## Os05g0255600 protein (Os05g0255600), Oryza sativa [Q60EF8]

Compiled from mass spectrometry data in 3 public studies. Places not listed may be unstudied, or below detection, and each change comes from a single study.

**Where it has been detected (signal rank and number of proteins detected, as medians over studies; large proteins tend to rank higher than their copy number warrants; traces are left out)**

- shoot; #3000 of 4300 (1 study)
- leaf; #3700 of 6200 (1 study)
- seed; #3800 of 6000 (1 study)